**VIT_00s0615g00030 mannitol dehydrogenase, Vitis vinifera**

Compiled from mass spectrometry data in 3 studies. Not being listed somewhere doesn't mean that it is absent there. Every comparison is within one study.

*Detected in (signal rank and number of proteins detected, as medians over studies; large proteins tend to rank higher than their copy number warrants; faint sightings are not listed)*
• berry skin (Vitis vinifera with Vitis labrusca)  rank 260 of 820 (1 study)
• young leaf  rank 760 of 2400 (1 study)
• leaf (Vitis vinifera with Grapevine red blotch virus)  rank 980 of 3000 (1 study)
• leaf  rank 1200 of 2900 (1 study)
• young leaf (Vitis vinifera with Grapevine red blotch virus)  rank 1400 of 2400 (1 study)

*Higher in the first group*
• post-veraison vs pre-veraison, in berry mesocarp of Niagara Rosada grapevine: quantified only in Post-veraison (n=3)
• post-veraison vs veraison, in berry mesocarp of Niagara Rosada grapevine: quantified only in Post-veraison (n=3)